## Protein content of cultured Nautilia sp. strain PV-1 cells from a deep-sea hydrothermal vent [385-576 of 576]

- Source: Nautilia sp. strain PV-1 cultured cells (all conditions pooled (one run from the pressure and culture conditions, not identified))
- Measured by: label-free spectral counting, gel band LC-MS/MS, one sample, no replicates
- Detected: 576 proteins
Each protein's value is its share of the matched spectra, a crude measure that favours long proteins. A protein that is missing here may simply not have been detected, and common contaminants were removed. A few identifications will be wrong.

| symbol | protein name | abundance (%) |
| --- | --- | --- |
| NAMH_0018 | Thymidylate synthase | 0.062 |
| nspC | Carboxynorspermidine/carboxyspermidine decarboxylase | 0.062 |
| aroC | Chorismate synthase | 0.062 |
| thrB | Homoserine kinase | 0.062 |
| fliM | Flagellar motor switch protein FliM | 0.062 |
| NAMH_1240 | Phosphomannomutase/phosphoglucomutase | 0.062 |
| NAMH_1374 | Type II and III secretion system protein | 0.062 |
| glmS | Glutamine--fructose-6-phosphate aminotransferase [isomerizing] | 0.062 |
| NAMH_1747 | AMMECR1 domain-containing protein | 0.062 |
| NAMH_0076 | TPR domain protein | 0.062 |
| nadA | Quinolinate synthase | 0.052 |
| rimO | Ribosomal protein uS12 methylthiotransferase RimO | 0.052 |
| plsX | Phosphate acyltransferase | 0.052 |
| rplT | Large ribosomal subunit protein bL20 | 0.052 |
| NAMH_0411 | TIGR00703 family protein | 0.052 |
| NAMH_0334 | DUF945 domain-containing protein | 0.052 |
| NAMH_0312 | Phosphate transporter | 0.052 |
| NAMH_0294 | 3-oxoacyl-[acyl-carrier-protein] synthase 2 | 0.052 |
| NAMH_0210 | Exonuclease | 0.052 |
| era | GTPase Era | 0.052 |
| NAMH_1783 | Anaerobic ribonucleoside-triphosphate reductase activating protein | 0.052 |
| radA | DNA repair protein RadA | 0.052 |
| NAMH_1465 | Major facilitator superfamily MFS_1 | 0.052 |
| rpsI | Small ribosomal subunit protein uS9 | 0.052 |
| obg | GTPase Obg | 0.052 |
| NAMH_1477 | Outer membrane protein assembly factor BamA | 0.052 |
| psd | phosphatidylserine decarboxylase | 0.052 |
| NAMH_1720 | WalR protein | 0.052 |
| NAMH_0104 | Molybdopterin molybdenumtransferase | 0.052 |
| der | GTPase Der | 0.052 |
| tyrS | Tyrosine--tRNA ligase | 0.052 |
| NAMH_0694 | Competence/damage-inducible domain protein | 0.052 |
| ftsZ | Cell division protein FtsZ | 0.052 |
| ispG | 4-hydroxy-3-methylbut-2-en-1-yl diphosphate synthase (flavodoxin) | 0.052 |
| uvrB | UvrABC system protein B | 0.052 |
| NAMH_1303 | Formate dehydrogenase-specific chaperone | 0.052 |
| NAMH_1338 | RNA-binding protein | 0.052 |
| NAMH_1519 | Molybdopterin oxidoreductase, iron-sulfur binding subunit | 0.052 |
| rplR | Large ribosomal subunit protein uL18 | 0.052 |
| rpsK | Small ribosomal subunit protein uS11 | 0.052 |
| NAMH_0053 | Thiol:disulfide interchange protein | 0.052 |
| NAMH_0134 | Chemotaxis response regulator | 0.052 |
| rpsL | Small ribosomal subunit protein uS12 | 0.052 |
| pyrB | Aspartate carbamoyltransferase | 0.052 |
| acpP | Acyl carrier protein | 0.052 |
| NAMH_0301 | Transmembrane protein | 0.052 |
| argC | N-acetyl-gamma-glutamyl-phosphate reductase | 0.052 |
| NAMH_0364 | Purine-binding chemotaxis protein chew | 0.052 |
| hemA | Glutamyl-tRNA reductase | 0.052 |
| NAMH_0677 | NADP-dependent l-serine/l-allo-threonine dehydrogenase ydfg | 0.052 |
| panB | 3-methyl-2-oxobutanoate hydroxymethyltransferase | 0.052 |
| NAMH_0749 | Hydrogenase subunit | 0.052 |
| proA | Gamma-glutamyl phosphate reductase | 0.052 |
| NAMH_0808 | Phosphatase | 0.052 |
| NAMH_0885 | histidine kinase | 0.052 |
| NAMH_0889 | O-succinylhomoserine sulfhydrylase | 0.052 |
| hisB | Imidazoleglycerol-phosphate dehydratase | 0.052 |
| NAMH_1204 | Molybdopterin adenylyltransferase | 0.052 |
| NAMH_1205 | Uncharacterized protein | 0.052 |
| tatA | Sec-independent protein translocase protein TatA | 0.052 |
| NAMH_0659 | Lipoprotein | 0.052 |
| cvpA | CvpA family protein | 0.052 |
| NAMH_0531 | Xanthine guanine phosphoribosyl transferase | 0.052 |
| NAMH_0385 | Uncharacterized protein | 0.052 |
| NAMH_0137 | Phosphatidylserine decarboxylase homolog | 0.052 |
| NAMH_1356 | Major outer membrane protein | 0.052 |
| accB | Biotin carboxyl carrier protein of acetyl-CoA carboxylase | 0.052 |
| serS | Serine--tRNA ligase | 0.041 |
| NAMH_0141 | Outer membrane protein | 0.041 |
| NAMH_0150 | Competence/damage-inducible domain protein | 0.041 |
| NAMH_0583 | Putative glutamine transport system permease protein GlnP | 0.041 |
| nadE | NH(3)-dependent NAD(+) synthetase | 0.041 |
| NAMH_0618 | Ancillary SecYEG translocon subunit/Cell division coordinator CpoB TPR domain-containing protein | 0.041 |
| ruvB | Holliday junction branch migration complex subunit RuvB | 0.041 |
| NAMH_0704 | Orn/DAP/Arg decarboxylase, family 2 | 0.041 |
| hypE | Hydrogenase expression/formation protein HypE | 0.041 |
| rpsO | Small ribosomal subunit protein uS15 | 0.041 |
| NAMH_0975 | Abc transporter, permease protein | 0.041 |
| NAMH_1049 | diguanylate cyclase | 0.041 |
| NAMH_1700 | Heat shock protein Hsp20 | 0.041 |
| NAMH_1258 | Membrane protein | 0.041 |
| NAMH_1306 | Formate dehydrogenase | 0.041 |
| NAMH_1517 | DUF3373 domain-containing protein | 0.041 |
| plsY | Glycerol-3-phosphate acyltransferase | 0.041 |
| NAMH_0268 | HP0268 domain-containing protein | 0.041 |
| NAMH_0283 | Uncharacterized protein | 0.041 |
| NAMH_0476 | Periplasmic protein | 0.041 |
| NAMH_1132 | N-terminal methylation | 0.041 |
| tpx | Thiol peroxidase | 0.041 |
| NAMH_0007 | GspD | 0.041 |
| NAMH_1675 | UDP-glucose 6-dehydrogenase | 0.041 |
| NAMH_1643 | Cytokinin riboside 5'-monophosphate phosphoribohydrolase | 0.041 |
| NAMH_0398 | Nitrogen regulatory protein P-II | 0.041 |
| NAMH_0370 | DNA recombination protein RmuC family protein | 0.041 |
| NAMH_0353 | DNA 3'-5' helicase | 0.041 |
| fmt | Methionyl-tRNA formyltransferase | 0.041 |
| NAMH_0247 | Sulfatase domain protein | 0.041 |
| NAMH_0221 | Invasion antigen B | 0.041 |
| NAMH_0095 | Desulfoferrodoxin ferrous iron-binding domain-containing protein | 0.041 |
| NAMH_0034 | Spermidine synthase | 0.041 |
| NAMH_1721 | Lipopolysaccharide heptosyltransferase III | 0.041 |
| NAMH_1563 | FAD-dependent oxidoreductase | 0.041 |
| dnaX | DNA polymerase III subunit gamma/tau | 0.041 |
| NAMH_1414 | NADH dehydrogenase i chain l | 0.041 |
| NAMH_1286 | Glycolate oxidase iron-sulfur subunit | 0.041 |
| glnD | Bifunctional uridylyltransferase/uridylyl-removing enzyme | 0.041 |
| NAMH_0239 | Trk system potassium uptake protein TrkA | 0.041 |
| NAMH_0496 | DNA 3'-5' helicase | 0.041 |
| NAMH_0557 | Two component transcriptional regulator, winged helix family | 0.041 |
| NAMH_1141 | Thioredoxin | 0.041 |
| NAMH_1370 | Type II secretion system protein E | 0.041 |
| NAMH_1213 | DNA replication regulator family | 0.041 |
| NAMH_1148 | Type II secretion system protein E | 0.041 |
| NAMH_1424 | Aaa family atpase | 0.041 |
| dxs | 1-deoxy-D-xylulose-5-phosphate synthase | 0.041 |
| NAMH_1056 | Iron-sulfur cluster-binding protein CooF | 0.041 |
| NAMH_0985 | L-aspartate oxidase | 0.041 |
| hypC | Hydrogenase assembly chaperone HypC/HupF | 0.041 |
| secF | Protein-export membrane protein SecF | 0.041 |
| NAMH_1554 | Thioesterase superfamily | 0.041 |
| NAMH_1349 | ATP-binding protein-atpases involved in chromosome partitioning | 0.041 |
| NAMH_0619 | Lipoprotein | 0.031 |
| NAMH_1512 | KH domain RNA binding protein YlqC | 0.031 |
| NAMH_1138 | Transferase hexapeptide repeat protein | 0.031 |
| serB | Phosphoserine phosphatase | 0.031 |
| NAMH_1084 | Uncharacterized protein | 0.031 |
| NAMH_1069 | Rhodanese domain-containing protein | 0.031 |
| NAMH_1060 | Hydrogenase-4 component I | 0.031 |
| NAMH_0987 | ACT domain protein | 0.031 |
| fliL | Flagellar protein FliL | 0.031 |
| NAMH_0886 | Transcriptional regulator, BadM/Rrf2 family | 0.031 |
| proC | Pyrroline-5-carboxylate reductase | 0.031 |
| NAMH_1229 | OorD subunit of 2-oxoglutarate:acceptor oxidoreductase | 0.031 |
| NAMH_1290 | Mercuric transport protein MerT | 0.031 |
| NAMH_1388 | HAD fAmily hydrolase | 0.031 |
| NAMH_1413 | Tetratricopeptide repeat domain protein | 0.031 |
| mfd | Transcription-repair-coupling factor | 0.031 |
| NAMH_1592 | YheB | 0.031 |
| ribA | GTP cyclohydrolase-2 | 0.031 |
| nnrD | Bifunctional NAD(P)H-hydrate repair enzyme | 0.031 |
| NAMH_1730 | Diguanylate cyclase | 0.031 |
| NAMH_0035 | Uncharacterized protein | 0.031 |
| accD | Acetyl-coenzyme A carboxylase carboxyl transferase subunit beta | 0.031 |
| NAMH_0082 | Abc transport system permease protein | 0.031 |
| NAMH_0632 | Hydrogenase-4 component I | 0.031 |
| atpF | ATP synthase subunit b | 0.031 |
| dut | Deoxyuridine 5'-triphosphate nucleotidohydrolase | 0.031 |
| NAMH_0380 | RND transporter, Hydrophobe/Amphiphile Efflux-1 (HAE1) and Heavy Metal Efflux (HME) families, permease protein | 0.031 |
| NAMH_0388 | Uncharacterized protein | 0.031 |
| NAMH_0433 | BatD | 0.031 |
| NAMH_0440 | Outer membrane lipoprotein | 0.031 |
| luxS | S-ribosylhomocysteine lyase | 0.031 |
| NAMH_0538 | PAS | 0.031 |
| NAMH_0196 | ATPase | 0.031 |
| trxB | Thioredoxin reductase | 0.031 |
| ftsY | Signal recognition particle receptor FtsY | 0.031 |
| NAMH_0579 | Rhodanese domain-containing protein | 0.031 |
| aroB | 3-dehydroquinate synthase | 0.031 |
| NAMH_0423 | CBS domain pair protein | 0.031 |
| NAMH_0387 | protein acetyllysine N-acetyltransferase | 0.031 |
| NAMH_0307 | Phosphate transport system protein PhoU | 0.031 |
| NAMH_0245 | Voltage-gated chloride channel | 0.031 |
| NAMH_0206 | Guanosine pentaphosphate phosphohydrolase gppa | 0.031 |
| nadC | nicotinate-nucleotide diphosphorylase (carboxylating) | 0.031 |
| NAMH_0128 | Two component transcriptional regulator, winged helix family | 0.031 |
| dnaA | Chromosomal replication initiator protein DnaA | 0.031 |
| rlmN | Dual-specificity RNA methyltransferase RlmN | 0.031 |
| hisF | Imidazole glycerol phosphate synthase subunit HisF | 0.031 |
| NAMH_1735 | Sensory box sensor/ggdef/eal domain protein | 0.031 |
| NAMH_1683 | tRNA synthetase, class II | 0.031 |
| rplO | Large ribosomal subunit protein uL15 | 0.031 |
| map | Methionine aminopeptidase | 0.031 |
| NAMH_0512 | GTP pyrophosphokinase (ATP:GTP 3'-pyrophosphotransferase)(PpGpp synthetase I) ((P)ppGpp synthetase) | 0.031 |
| NAMH_0586 | Glutamate/aspartate import permease protein GltK | 0.031 |
| NAMH_1255 | Uncharacterized protein | 0.031 |
| hisG | ATP phosphoribosyltransferase | 0.031 |
| NAMH_1314 | Molybdopterin oxidoreductase | 0.031 |
| NAMH_1355 | Amidohydrolase | 0.031 |
| NAMH_1463 | Chemotaxis protein CheZ | 0.031 |
| NAMH_1515 | RNA pseudouridylate synthase | 0.031 |
| pdxJ | Pyridoxine 5'-phosphate synthase | 0.031 |
| NAMH_1189 | Thiamine biosynthesis protein:ExsB | 0.031 |
| NAMH_1059 | Carbon monoxide-induced hydrogenase, iron-sulfur cluster-binding subunit | 0.031 |
| NAMH_0991 | Indolepyruvate oxidoreductase subunit IorB | 0.031 |
| NAMH_0947 | Flagellar Assembly Protein A N-terminal region domain-containing protein | 0.031 |
| NAMH_0943 | D-alanyl-d-alanine-adding enzyme | 0.031 |
| mqnC | Cyclic dehypoxanthine futalosine synthase | 0.031 |
| metXA | Homoserine O-acetyltransferase | 0.031 |
| flhA | Flagellar biosynthesis protein FlhA | 0.031 |
| NAMH_0815 | Diguanylate cyclase/phosphodiesterase | 0.031 |
| dnaJ | Chaperone protein DnaJ | 0.031 |
| NAMH_1193 | Amino-acid acetyltransferase | 0.031 |